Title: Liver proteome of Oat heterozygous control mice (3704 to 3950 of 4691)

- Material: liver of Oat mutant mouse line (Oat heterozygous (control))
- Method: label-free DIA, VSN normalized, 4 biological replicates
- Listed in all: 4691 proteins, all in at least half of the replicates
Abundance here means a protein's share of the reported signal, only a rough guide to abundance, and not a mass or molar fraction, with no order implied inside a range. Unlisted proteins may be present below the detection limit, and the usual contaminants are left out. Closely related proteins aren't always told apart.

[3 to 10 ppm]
Abcd4 (Lysosomal cobalamin transporter ABCD4) [O89016]; Acox3 (Peroxisomal acyl-coenzyme A oxidase 3) [Q9EPL9]; Adnp (Activity-dependent neuroprotector homeobox protein) [Q9Z103]; AI182371 (Expressed sequence AI182371) [A2AS37]; Akap8 (A-kinase anchor protein 8) [Q9DBR0]; Akt1s1 (Proline-rich AKT1 substrate 1) [Q9D1F4]; Alkbh5 (RNA demethylase ALKBH5) [Q3TSG4]; Als2 (Alsin) [Q920R0]; Ank2 (Ankyrin-2) [Q8C8R3]; Ankrd28 (Serine/threonine-protein phosphatase 6 regulatory ankyrin repeat subunit A) [Q505D1]; Apaf1 (Apoptotic protease-activating factor 1) [O88879]; Appl2 (DCC-interacting protein 13-beta) [Q8K3G9]; Arhgap12 (Rho GTPase-activating protein 12) [Q8C0D4]; Arhgap35 (Rho GTPase-activating protein 35) [Q91YM2]; Arih2 (E3 ubiquitin-protein ligase ARIH2) [Q9Z1K6]; Armc8 (Armadillo repeat-containing protein 8) [Q9DBR3]; Aspg (60 kDa lysophospholipase) [A0JNU3]; Aurka (Aurora kinase A) [P97477]; Bin1 (Myc box-dependent-interacting protein 1) [O08539]; Bop1 (Ribosome biogenesis protein BOP1) [P97452]; Brd7 (Bromodomain-containing protein 7) [O88665]; Bud31 (Protein BUD31 homolog) [Q6PGH1]; C1rl (Complement C1r subcomponent-like protein) [Q3UZ09]; Ca14 (Carbonic anhydrase 14) [Q9WVT6]; Camk2d (Calcium/calmodulin-dependent protein kinase type II subunit delta) [Q6PHZ2]; Carm1 (Histone-arginine methyltransferase CARM1) [Q9WVG6]; Cav1 (Caveolin-1) [P49817]; Cdc73 (Parafibromin) [Q8JZM7]; Cdo1 (Cysteine dioxygenase type 1) [P60334].
Cds2 (Phosphatidate cytidylyltransferase 2) [Q99L43]; Cep170 (Centrosomal protein of 170 kDa) [Q6A065]; Chid1 (Chitinase domain-containing protein 1) [Q922Q9]; Chn2 (Beta-chimaerin) [Q80XD1]; Clec2d (C-type lectin domain family 2 member D) [Q91V08]; Cnot9 (CCR4-NOT transcription complex subunit 9) [Q9JKY0]; Cog2 (Conserved oligomeric Golgi complex subunit 2) [Q921L5]; Cog4 (Conserved oligomeric Golgi complex subunit 4) [Q8R1U1]; Commd6 (COMM domain-containing protein 6) [Q3V4B5]; Cops7b (COP9 signalosome complex subunit 7b) [Q8BV13]; Coq10b (Coenzyme Q-binding protein COQ10 homolog B, mitochondrial) [Q3THF9]; Crebbp (Histone lysine acetyltransferase CREBBP) [P45481]; Cryl1 (Lambda-crystallin homolog) [Q99KP3]; Cryzl1 (Quinone oxidoreductase-like protein 1) [Q921W4]; Csf1r (Macrophage colony-stimulating factor 1 receptor) [P09581]; Cstf1 (Cleavage stimulation factor subunit 1) [Q99LC2]; Cwc22 (Pre-mRNA-splicing factor CWC22 homolog) [Q8C5N3]; Cyp2b13 (Cytochrome P450, family 2, subfamily b, polypeptide 13) [A6H6J2]; Cyp7a1 (Cytochrome P450 7A1) [Q64505]; Dcaf5 (DDB1- and CUL4-associated factor 5) [Q80T85]; Ddrgk1 (DDRGK domain-containing protein 1) [Q80WW9]; Ddx23 (DEAD (Asp-Glu-Ala-Asp) box polypeptide 23) [D3Z0M9]; Ddx27 (Probable ATP-dependent RNA helicase DDX27) [Q921N6]; Dhx38 (DEAH (Asp-Glu-Ala-His) box polypeptide 38) [Q80X98]; Diaph2 (Protein diaphanous homolog 2) [O70566]; Dmac2l (ATP synthase subunit s, mitochondrial) [Q9CRA7]; Dnajb1 (DnaJ homolog subfamily B member 1) [Q9QYJ3]; Dnajc8 (DnaJ homolog subfamily C member 8) [Q6NZB0]; Dus3l (tRNA-dihydrouridine(47) synthase [NAD(P)(+)]-like) [Q91XI1].
Ecsit (Evolutionarily conserved signaling intermediate in Toll pathway, mitochondrial) [Q9QZH6]; Efr3a (Protein EFR3 homolog A) [Q8BG67]; Emilin1 (EMILIN-1) [Q99K41]; Epb41l3 (Band 4.1-like protein 3) [Q9WV92]; Ephb4 (Ephrin type-B receptor 4) [P54761]; Epn2 (Epsin-2) [Q8CHU3]; Ergic2 (Endoplasmic reticulum-Golgi intermediate compartment protein 2) [Q9CR89]; Ero1b (ERO1-like protein beta) [Q8R2E9]; Evi5 (Ecotropic viral integration site 5 protein) [P97366]; Exosc2 (Exosome complex component RRP4) [Q8VBV3]; Fabp7 (Fatty acid-binding protein, brain) [P51880]; Fars2 (Phenylalanine--tRNA ligase, mitochondrial) [Q99M01]; Fbxo6 (F-box only protein 6) [Q9QZN4]; Fbxw9 (F-box and WD-40 domain protein 9) [F8VPX2]; Fcgr2 (Low affinity immunoglobulin gamma Fc region receptor II) [P08101]; Fcsk (L-fucose kinase) [Q7TMC8]; Flot2 (Flotillin-2) [Q60634]; Gabpa (GA-binding protein alpha chain) [Q00422]; Gch1 (GTP cyclohydrolase 1) [Q05915]; Grwd1 (Glutamate-rich WD repeat-containing protein 1) [Q810D6]; Gsk3a (Glycogen synthase kinase-3 alpha) [Q2NL51]; Gtpbp4 (GTP-binding protein 4) [Q99ME9]; H2-Aa (H-2 class II histocompatibility antigen, A-K alpha chain) [P01910]; Hikeshi (Protein Hikeshi) [Q9DD02]; Hmbox1 (Homeobox-containing protein 1) [Q8BJA3]; Hspa12b (Heat shock 70 kDa protein 12B) [Q9CZJ2]; Htatsf1 (17S U2 SnRNP complex component HTATSF1) [Q8BGC0]; Ikbkg (NF-kappa-B essential modulator) [O88522]; Il1rn (Interleukin-1 receptor antagonist protein) [P25085].
Inpp5d (Phosphatidylinositol 3,4,5-trisphosphate 5-phosphatase 1) [Q9ES52]; Ints11 (Integrator complex subunit 11) [Q9CWS4]; Ints9 (Integrator complex subunit 9) [Q8K114]; Ipo11 (Importin-11) [Q8K2V6]; Irf6 (Interferon regulatory factor 6) [P97431]; Itga2b (Integrin alpha-IIb) [Q9QUM0]; Kcmf1 (E3 ubiquitin-protein ligase KCMF1) [Q80UY2]; Kptn (KICSTOR complex protein kaptin) [Q8VCX6]; Lims1 (LIM and senescent cell antigen-like-containing domain protein 1) [Q99JW4]; Lmcd1 (LIM and cysteine-rich domains protein 1) [Q8VEE1]; Lpl (Lipoprotein lipase) [P11152]; Magi1 (Membrane-associated guanylate kinase, WW and PDZ domain-containing protein 1) [Q6RHR9]; Magix (PDZ domain-containing protein MAGIX) [Q4KL35]; Map4k5 (Mitogen-activated protein kinase kinase kinase kinase 5) [Q8BPM2]; Mapkapk2 (MAP kinase-activated protein kinase 2) [P49138]; Mark3 (MAP/microtubule affinity-regulating kinase 3) [Q03141]; Mid1ip1 (Mid1-interacting protein 1) [Q9CQ20]; Mif4gd (MIF4G domain-containing protein) [Q3UBZ5]; Miga2 (Mitoguardin 2) [Q8BK03]; Mlf2 (Myeloid leukemia factor 2) [Q99KX1]; Mrpl28 (Large ribosomal subunit protein bL28m) [Q9D1B9]; Mrpl53 (Large ribosomal subunit protein mL53) [Q9D1H8]; Mrps6 (Small ribosomal subunit protein bS6m) [P58064]; Msi2 (RNA-binding protein Musashi homolog 2) [Q920Q6]; Mta3 (Metastasis-associated protein MTA3) [Q924K8]; Mycbp2 (E3 ubiquitin-protein ligase MYCBP2) [Q7TPH6]; Myl9 (Myosin regulatory light polypeptide 9) [Q9CQ19]; Myo1e (Unconventional myosin-Ie) [E9Q634]; Myo9b (Unconventional myosin-IXb) [Q9QY06].
Nagpa (N-acetylglucosamine-1-phosphodiester alpha-N-acetylglucosaminidase) [Q8BJ48]; Ncapg (Non-SMC condensin I complex, subunit G) [E9PWG6]; Ncoa5 (Nuclear receptor coactivator 5) [Q91W39]; Nectin1 (Nectin-1) [Q9JKF6]; Nfia (Nuclear factor 1 A-type) [Q02780]; Nmnat1 (Nicotinamide/nicotinic acid mononucleotide adenylyltransferase 1) [Q9EPA7]; Noc2l (Nucleolar complex protein 2 homolog) [Q9WV70]; Nop14 (Nucleolar protein 14) [Q8R3N1]; Nrbp1 (Nuclear receptor-binding protein) [Q99J45]; Nubp1 (Cytosolic Fe-S cluster assembly factor NUBP1) [Q9R060]; Nubpl (Iron-sulfur cluster transfer protein NUBPL) [Q9CWD8]; Ociad1 (OCIA domain-containing protein 1) [Q9CRD0]; Ormdl2 (ORM1-like protein 2) [Q9CQZ0]; Pdp1 ([Pyruvate dehydrogenase [acetyl-transferring]]-phosphatase 1, mitochondrial) [Q3UV70]; Pex12 (Peroxisome assembly protein 12) [Q8VC48]; Pex13 (Peroxisomal membrane protein PEX13) [Q9D0K1]; Pigu (GPI-anchor transamidase component PIGU) [Q8K358]; Plekha5 (Pleckstrin homology domain-containing, family A member 5) [E9Q6H8]; Plekha7 (Pleckstrin homology domain-containing family A member 7) [Q3UIL6]; Pno1 (RNA-binding protein PNO1) [Q9CPS7]; Poglut3 (Protein O-glucosyltransferase 3) [G5E897]; Ppfia1 (Ppfia1 protein) [B2RXQ2]; Ppl (Periplakin) [Q9R269]; Ppp1r9b (Neurabin-2) [Q6R891]; Ptprd (Receptor-type tyrosine-protein phosphatase delta) [Q64487]; Pus7 (Pseudouridylate synthase 7 homolog) [Q91VU7]; Pycr2 (Pyrroline-5-carboxylate reductase 2) [Q922Q4]; Qsox2 (Sulfhydryl oxidase 2) [Q3TMX7]; Rab5b (Ras-related protein Rab-5B) [P61021].
Rabl6 (Rab-like protein 6) [Q5U3K5]; Rars2 (Probable arginine--tRNA ligase, mitochondrial) [Q3U186]; Rbm12 (RNA-binding protein 12) [Q8R4X3]; Rp2 (Protein XRP2) [Q9EPK2]; Rpap3 (RNA polymerase II-associated protein 3) [Q9D706]; Rpp25l (Ribonuclease P protein subunit p25-like protein) [Q99JH1]; Rprd2 (Regulation of nuclear pre-mRNA domain-containing protein 2) [Q6NXI6]; Rraga (Ras-related GTP-binding protein A) [Q80X95]; Rtn1 (Reticulon-1) [Q8K0T0]; Sbno1 (Protein strawberry notch homolog 1) [Q689Z5]; Sdf2 (Stromal cell-derived factor 2) [Q9DCT5]; Sgsh (Heparan N-sulfatase) [Q9EQ08]; Sh3glb2 (Endophilin-B2) [Q8R3V5]; Sirpa (Tyrosine-protein phosphatase non-receptor type substrate 1) [P97797]; Slc25a25 (Mitochondrial adenyl nucleotide antiporter SLC25A25) [A2ASZ8]; Slc47a1 (Multidrug and toxin extrusion protein 1) [Q8K0H1]; Smad2 (Mothers against decapentaplegic homolog 2) [Q62432]; Smarca4 (SWI/SNF-related matrix-associated actin-dependent regulator of chromatin subfamily A member 4) [Q3TKT4]; Smchd1 (Structural maintenance of chromosomes flexible hinge domain-containing protein 1) [Q6P5D8]; Smg6 (Telomerase-binding protein EST1A) [P61406]; Smg8 (Nonsense-mediated mRNA decay factor SMG8) [Q8VE18]; Sqstm1 (Sequestosome-1) [Q64337]; St3gal4 (CMP-N-acetylneuraminate-beta-galactosamide-alpha-2,3-sialyltransferase 4) [Q91Y74]; Stat2 (Signal transducer and activator of transcription 2) [Q9WVL2]; Stra6l (Stimulated by retinoic acid gene 6 protein-like) [Q9DBN1]; Strn4 (Striatin-4) [P58404]; Stub1 (E3 ubiquitin-protein ligase CHIP) [Q9WUD1]; Stx18 (Syntaxin-18) [Q8VDS8]; Stx5 (Syntaxin-5) [Q8K1E0].
Synrg (Synergin gamma) [Q5SV85]; Syvn1 (E3 ubiquitin-protein ligase synoviolin) [Q9DBY1]; Tars2 (Threonine--tRNA ligase, mitochondrial) [Q3UQ84]; Tbxas1 (Thromboxane-A synthase) [P36423]; TCAIM (T-cell activation inhibitor, mitochondrial) [Q66JZ4]; Tgfb1i1 (Transforming growth factor beta-1-induced transcript 1 protein) [Q62219]; Thoc5 (THO complex subunit 5 homolog) [Q8BKT7]; Thtpa (Thiamine-triphosphatase) [Q8JZL3]; Tmem143 (Transmembrane protein 143) [Q8VD26]; Tmem263 (Transmembrane protein 263) [Q9DAM7]; Tmem9 (Proton-transporting V-type ATPase complex assembly regulator TMEM9) [Q9CR23]; Tnrc6b (Trinucleotide repeat-containing gene 6B protein) [Q8BKI2]; Tomm5 (Mitochondrial import receptor subunit TOM5 homolog) [B1AXP6]; Top1mt (DNA topoisomerase I, mitochondrial) [Q8R4U6]; Top3b (DNA topoisomerase 3-beta-1) [Q9Z321]; Tram2 (Translocating chain-associated membrane protein 2) [Q924Z5]; Trappc1 (Trafficking protein particle complex subunit 1) [Q5NCF2]; Trim21 (E3 ubiquitin-protein ligase TRIM21) [Q62191]; Trip4 (Activating signal cointegrator 1) [Q9QXN3]; Trmt5 (tRNA (guanine(37)-N(1))-methyltransferase) [Q9D0C4]; Tsen34 (tRNA-splicing endonuclease subunit Sen34) [Q8BMZ5]; Tuba1a (Tubulin alpha-1A chain) [P68369]; Ube2e3 (Ubiquitin-conjugating enzyme E2 E3) [P52483]; Ube2l6 (Ubiquitin/ISG15-conjugating enzyme E2 L6) [Q9QZU9]; Ubr3 (E3 ubiquitin-protein ligase UBR3) [Q5U430]; Urb2 (URB2 ribosome biogenesis 2 homolog (S. cerevisiae)) [E9Q7L1]; Uros (Uroporphyrinogen-III synthase) [P51163]; Use1 (Vesicle transport protein USE1) [Q9CQ56]; Usp16 (Ubiquitin carboxyl-terminal hydrolase 16) [Q99LG0].
Vill (Villin-like protein) [Q91YD6]; Vps13d (Vacuolar protein sorting 13D) [B1ART2]; Vps37b (Vacuolar protein sorting-associated protein 37B) [Q8R0J7]; Vps50 (Syndetin) [Q8CI71]; Vti1b (Vesicle transport through interaction with t-SNAREs homolog 1B) [O88384]; Wdr13 (WD repeat-containing protein 13) [Q91V09]; Wdr91 (WD repeat-containing protein 91) [Q7TMQ7]; Zzef1 (Zinc finger ZZ-type and EF-hand domain-containing protein 1) [Q5SSH7].

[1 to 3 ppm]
Amy1 (Alpha-amylase 1) [P00687]; Apof (Apolipoprotein F) [Q91V80]; Arap1 (Arf-GAP with Rho-GAP domain, ANK repeat and PH domain-containing protein 1) [Q4LDD4]; Atp9b (Probable phospholipid-transporting ATPase IIB) [P98195]; Daglb (Diacylglycerol lipase-beta) [Q91WC9]; Dnph1 (5-hydroxymethyl-dUMP N-hydrolase) [Q80VJ3]; Dynlrb1 (Dynein light chain roadblock-type 1) [P62627]; Epb42 (Protein 4.2) [P49222]; Exosc7 (Exosome complex exonuclease RRP42) [Q9D0M0]; Fyb1 (FYN-binding protein 1) [O35601]; Guf1 (Translation factor Guf1, mitochondrial) [Q8C3X4]; Hook2 (Protein Hook homolog 2) [Q7TMK6]; Ifit1 (Antiviral innate immune response effector IFIT1) [Q64282]; Ints4 (Integrator complex subunit 4) [Q8CIM8]; Map3k20 (Mitogen-activated protein kinase kinase kinase 20) [Q9ESL4]; Morc3 (MORC family CW-type zinc finger protein 3) [F7BJB9]; Mtmr12 (Myotubularin-related protein 12) [Q80TA6]; Nsmaf (Protein FAN) [O35242]; P3h1 (Prolyl 3-hydroxylase 1) [Q3V1T4]; Pank2 (Pantothenate kinase 2, mitochondrial) [Q7M753]; Pdcd10 (Programmed cell death protein 10) [Q8VE70]; Pigo (GPI ethanolamine phosphate transferase 3, catalytic subunit) [Q9JJI6]; Pkn1 (Serine/threonine-protein kinase N1) [P70268]; Pts (6-pyruvoyl tetrahydrobiopterin synthase) [Q9R1Z7]; Rmnd5a (E3 ubiquitin-protein ligase RMND5A) [Q80YQ8]; Rnf25 (E3 ubiquitin-protein ligase RNF25) [Q9QZR0]; Seh1l (Nucleoporin SEH1) [Q8R2U0].
Sltm (SAFB-like transcription modulator) [Q8CH25]; Spast (Spastin) [Q9QYY8]; Stx2 (Syntaxin-2) [Q00262]; Stxbp1 (Syntaxin-binding protein 1) [O08599]; Tbc1d13 (TBC1 domain family member 13) [Q8R3D1]; Tdrd7 (Tudor domain-containing protein 7) [Q8K1H1]; Tubgcp2 (Gamma-tubulin complex component 2) [Q921G8]; Ubr2 (E3 ubiquitin-protein ligase UBR2) [Q6WKZ8]; Urb1 (Nucleolar pre-ribosomal-associated protein 1) [Q571H0].